Tricosanoic acid

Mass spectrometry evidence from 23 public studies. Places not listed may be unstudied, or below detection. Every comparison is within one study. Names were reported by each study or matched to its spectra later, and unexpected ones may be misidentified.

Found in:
blood plasma (Homo sapiens) — 3 studies
feces (Homo sapiens) — 2 studies
blood serum (Homo sapiens) — 2 studies
whole animal (Caenorhabditis elegans) — 1 study
pancreas (Homo sapiens) — 1 study
sputum (Homo sapiens) — 1 study
pancreatic cyst fluid (Homo sapiens) — 1 study
blood (Homo sapiens) — 1 study
muscle (Homo sapiens) — 1 study
blood plasma (Mus musculus) — 1 study
placenta (Mus musculus) — 1 study
small intestine contents (Mus musculus) — 1 study
feces (Mus musculus) — 1 study
cecal contents (Mus musculus) — 1 study
cecal contents (Mus musculus with Tritrichomonas musculis) — 1 study
cecum (Mus musculus) — 1 study
cecum (Mus musculus with Tritrichomonas musculis) — 1 study
brain (Rattus norvegicus) — 1 study
amniotic fluid (Rattus norvegicus) — 1 study
blood plasma (Rattus norvegicus) — 1 study
blood plasma (Tamiasciurus hudsonicus) — 1 study

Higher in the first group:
EDTA blood samples from adolescents; 270 min into clamp vs baseline, in controls: 3.5-fold (n=6)
EDTA blood samples from adolescents; 270 min into clamp vs baseline, in PCOS: 4-fold (n=18)
EDTA blood samples from adolescents; 120 min after oral glucose load vs fasting, in PCOS: 1.7-fold (n=13)
thioglycollate-elicited peritoneal macrophages of male mice; high cholesterol/high fat diet vs normal diet, both wild type: 1.7-fold (n=9)
thioglycollate-elicited peritoneal macrophages of male mice; high cholesterol/high fat diet vs normal diet, both Ldlr knockout: 2.2-fold (n=9)
thioglycollate-elicited peritoneal macrophages of male mice; Ldlr knockout vs wild type, both on normal diet: 1.6-fold (n=9)
thioglycollate-elicited peritoneal macrophages of male mice; Ldlr knockout vs wild type, both on high cholesterol/high fat diet: 2-fold (n=9)
whole Caenorhabditis elegans worms; fasting for 4 hours vs fed ad libitum: 2-fold (n=3)

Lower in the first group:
brain of 1-year-old rats; HIP human amylin transgenic vs wild type: 3.8-fold (n=10)
human feces; Crohn's disease vs healthy controls: 2-fold (n=27)